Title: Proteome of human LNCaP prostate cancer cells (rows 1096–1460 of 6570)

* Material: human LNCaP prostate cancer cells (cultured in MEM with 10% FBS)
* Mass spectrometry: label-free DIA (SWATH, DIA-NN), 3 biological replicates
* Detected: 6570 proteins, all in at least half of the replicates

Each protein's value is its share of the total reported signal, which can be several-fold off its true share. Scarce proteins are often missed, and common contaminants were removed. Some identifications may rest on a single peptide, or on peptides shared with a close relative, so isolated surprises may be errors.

ECI2: 0.017%; PDE12: 0.017%; ARPC1A: 0.017%; VBP1: 0.017%; MRPL1: 0.017%; ENOPH1: 0.017%; GPS1: 0.017%; ZRANB2: 0.017%; XPO7: 0.017%; HOGA1: 0.017%; MACROH2A1: 0.017%; DUT: 0.017%; TIMM44: 0.017%; VPS4B: 0.017%; CTSH: 0.017%; MYG1: 0.017%; SNRPF: 0.017%; EFTUD2: 0.017%; SNRNP200: 0.017%; CSDE1: 0.017%; ITGB1: 0.017%; RRP12: 0.017%; PTK7: 0.017%; TARDBP: 0.017%; CLUH: 0.017%; PAK2: 0.017%; MYH10: 0.017%; GYG1: 0.017%; RCC1: 0.017%.
MRPL24: 0.017%; TMEM97: 0.017%; CAPRIN1: 0.017%; DNAJA3: 0.017%; MRPL43: 0.017%; ANKFY1: 0.017%; ACTR3: 0.017%; ACTR1A: 0.017%; ACO1: 0.017%; CTSB: 0.017%; OSBP: 0.017%; NDUFC2: 0.017%; SMC3: 0.017%; PRKACA: 0.017%; CUL4B: 0.016%; SDHC: 0.016%; YARS2: 0.016%; TUBB4A: 0.016%; MRPL4: 0.016%; COX7A2: 0.016%; GRSF1: 0.016%; TTN: 0.016%; PPP1CA: 0.016%; CPSF6: 0.016%; UFL1: 0.016%; UBFD1: 0.016%; CBX3: 0.016%; SULT1A1: 0.016%; SEC23A: 0.016%.
SCAMP4: 0.016%; AHNAK: 0.016%; SCO2: 0.016%; CCAR1: 0.016%; POLDIP2: 0.016%; PITRM1: 0.016%; PDXK: 0.016%; MRPL11: 0.016%; GORASP2: 0.016%; SIGMAR1: 0.016%; CPOX: 0.016%; SAE1: 0.016%; GMFB: 0.016%; DDX42: 0.016%; EPHX2: 0.016%; IDE: 0.016%; SEC11A: 0.016%; DIABLO: 0.016%; SIRT5: 0.016%; SRI: 0.016%; RPRD1B: 0.016%; AP1G1: 0.016%; CAPN1: 0.016%; MRPL20: 0.016%; PMM2: 0.016%; RBM14: 0.016%; GLS: 0.016%; DEK: 0.016%; RPA2: 0.016%.
RDH13: 0.016%; ADPRS: 0.016%; BAZ1A: 0.016%; ENDOD1: 0.016%; MRPL3: 0.016%; PRKCD: 0.016%; NMRAL1: 0.016%; ACTN1: 0.016%; GAA: 0.016%; TECR: 0.015%; COPS8: 0.015%; SAMM50: 0.015%; RANBP3: 0.015%; HNRNPUL2: 0.015%; LDHD: 0.015%; LAMTOR3: 0.015%; DRAP1: 0.015%; NOMO1: 0.015%; ALDH3A2: 0.015%; DHCR7: 0.015%; PPID: 0.015%; RALY: 0.015%; PDXDC1: 0.015%; NRAS: 0.015%; SEPHS1: 0.015%; GTF2H3: 0.015%; SDSL: 0.015%; COPS4: 0.015%; PRKAR1A: 0.015%.
ADRM1: 0.015%; PSMC6: 0.015%; CAD: 0.015%; MRPL21: 0.015%; NDUFS3: 0.015%; TRAPPC3: 0.015%; PSMD4: 0.015%; XPNPEP1: 0.015%; ATP6AP1: 0.015%; EIF5B: 0.015%; HDLBP: 0.015%; GAMT: 0.015%; CPSF7: 0.015%; POR: 0.015%; MRPL46: 0.015%; PDF: 0.015%; PHPT1: 0.015%; BRI3BP: 0.015%; PRPSAP2: 0.015%; PPCS: 0.015%; SMU1: 0.015%; ARPC5: 0.015%; EIF1AY/EIF1AX: 0.015%; SAR1B: 0.015%; ATP6V1H: 0.015%; RRP9: 0.015%; UFD1: 0.015%; LARP1: 0.015%; MRPS16: 0.015%.
PPM1A: 0.015%; NDRG2: 0.015%; GTF2I: 0.015%; KTN1: 0.015%; MANF: 0.015%; TMPO: 0.015%; DCK: 0.014%; COA7: 0.014%; KIF5B: 0.014%; CAPNS1: 0.014%; BROX: 0.014%; EDF1: 0.014%; METAP1: 0.014%; DECR2: 0.014%; TP53RK: 0.014%; ADAR: 0.014%; ANXA4: 0.014%; CMC1: 0.014%; ENO3: 0.014%; ERI3: 0.014%; LARS2: 0.014%; SUN2: 0.014%; RAB13: 0.014%; RBBP4: 0.014%; H3-7: 0.014%; EIF4A2: 0.014%; ABAT: 0.014%; ALDH4A1: 0.014%; DNM2: 0.014%.
LACTB2: 0.014%; TRMT10C: 0.014%; NYX: 0.014%; NPM3: 0.014%; IBA57: 0.014%; SRC: 0.014%; STEAP1: 0.014%; SEC63: 0.014%; MRPS17: 0.014%; PEX11B: 0.014%; CARS1: 0.014%; RBM3: 0.014%; PMPCA: 0.014%; GAR1: 0.014%; SACM1L: 0.014%; MRPS23: 0.014%; NAE1: 0.014%; ETHE1: 0.014%; USP7: 0.014%; SGTA: 0.014%; BRIX1: 0.014%; PACSIN2: 0.014%; FADS2: 0.014%; LNPEP: 0.014%; NDUFB9: 0.014%; DDX19A: 0.014%; NLN: 0.014%; NAGLU: 0.014%; MRPL55: 0.014%.
THTPA: 0.014%; ATXN2L: 0.014%; SLC3A2: 0.014%; MSN: 0.014%; VPS4A: 0.014%; PBDC1: 0.014%; AP1M2: 0.014%; TMX1: 0.014%; RBM25: 0.014%; RAB5C: 0.014%; COPS2: 0.014%; MOB1B/MOB1A: 0.014%; ENO2: 0.014%; PLPP1: 0.013%; ESYT1: 0.013%; NAA10: 0.013%; EIF4G2: 0.013%; PGM3: 0.013%; MMAB: 0.013%; CTSZ: 0.013%; OCIAD2: 0.013%; FIS1: 0.013%; CDK5: 0.013%; NDUFV1: 0.013%; ARHGAP1: 0.013%; LBR: 0.013%; TMEM256: 0.013%; ANKEF1: 0.013%; NAT10: 0.013%.
COASY: 0.013%; NDUFS8: 0.013%; PFKL: 0.013%; STK39: 0.013%; PTGFRN: 0.013%; PQBP1: 0.013%; HCFC1: 0.013%; NCAM2: 0.013%; RDX: 0.013%; TM7SF2: 0.013%; EEF1E1: 0.013%; CYP51A1: 0.013%; GPD2: 0.013%; NDUFS7: 0.013%; TSN: 0.013%; CHID1: 0.013%; UBA2: 0.013%; NPC2: 0.013%; NAPA: 0.013%; NUDT19: 0.013%; ACOT7: 0.013%; ABCC1: 0.013%; KPNA2: 0.013%; RBM12: 0.013%; NHP2: 0.013%; RPE: 0.013%; MRPS27: 0.013%; AUH: 0.013%; PTGES2: 0.013%.
SART3: 0.013%; MAD2L1: 0.013%; MESD: 0.013%; MAPK14: 0.013%; ANXA6: 0.013%; NDUFA2: 0.013%; TIMM50: 0.013%; SBDS: 0.013%; RMDN3: 0.013%; DYNC1LI1: 0.013%; CDH1: 0.013%; SDHD: 0.013%; EARS2: 0.013%; PRPF6: 0.013%; PFKP: 0.013%; CLPX: 0.013%; MAL2: 0.013%; QDPR: 0.013%; PCYOX1: 0.013%; C11orf98: 0.013%; ATP6V1C1: 0.013%; AASS: 0.013%; ARPC5L: 0.013%; PLEC: 0.013%; ATP6V1E1: 0.013%; YWHAH: 0.013%; IPO5: 0.013%; MPST: 0.013%; GALE: 0.013%.
CHMP4B: 0.013%; ACACA: 0.013%; TTC13: 0.013%; FLNA: 0.013%; NOLC1: 0.013%; CPT1A: 0.013%; PAPSS1: 0.013%; M6PR: 0.013%; NUP88: 0.013%; LANCL1: 0.013%; TRA2B: 0.013%; PITPNB: 0.013%; ERO1A: 0.013%; MRPS22: 0.013%; NSDHL: 0.013%; SNX2: 0.013%; TMEM87A: 0.013%; HAT1: 0.013%; MAGEA4: 0.013%; MYO1C: 0.013%; SNRPA: 0.012%; MPI: 0.012%; SLC30A7: 0.012%; PPT1: 0.012%; PTGR1: 0.012%; CD63: 0.012%; TUT4: 0.012%; MRPL44: 0.012%; MAP1B: 0.012%.
UBLCP1: 0.012%; CRK: 0.012%; PLIN3: 0.012%; TIGAR: 0.012%; SF3A2: 0.012%; PPIL1: 0.012%; ACOT9: 0.012%; GALNT7: 0.012%; PCNP: 0.012%; HDHD2: 0.012%; NCBP2: 0.012%; PAIP1: 0.012%; HIBCH: 0.012%; HSDL2: 0.012%; XRN2: 0.012%; SPCS3: 0.012%; RNASET2: 0.012%; UGGT1: 0.012%; STX12: 0.012%; DCTPP1: 0.012%; MRPL53: 0.012%; SCRIB: 0.012%; CUL5: 0.012%; STUB1: 0.012%; LUC7L2: 0.012%; DNAJA2: 0.012%; SMC1A: 0.012%; PRPF31: 0.012%; SMS: 0.012%.
EIF2A: 0.012%; BAG6: 0.012%; DAD1: 0.012%; HNRNPUL1: 0.012%; ETFDH: 0.012%; RTCA: 0.012%; EMC1: 0.012%; PGLS: 0.012%; TXNRD2: 0.012%; PDK1: 0.012%; BCCIP: 0.012%; SRP72: 0.012%; YKT6: 0.012%; VMP1: 0.012%; MTARC2: 0.012%; ECPAS: 0.012%; IQGAP1: 0.012%.